Title: H-2 class I histocompatibility antigen, D-D alpha chain (I79_013138), Cricetulus griseus

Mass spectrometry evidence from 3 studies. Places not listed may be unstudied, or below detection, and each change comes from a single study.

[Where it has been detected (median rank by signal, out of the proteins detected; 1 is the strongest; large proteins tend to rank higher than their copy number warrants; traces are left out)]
- CHO-K1 cells — rank 2700 of 5000 (2 studies, 2300 to 3000)
- CHO-K1GS cells — rank 2900 of 4700 (1 study)

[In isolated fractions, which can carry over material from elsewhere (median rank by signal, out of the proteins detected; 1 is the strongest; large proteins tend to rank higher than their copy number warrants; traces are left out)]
- CHO cells, subcellular fractions pooled — rank 610 of 4600 (1 study)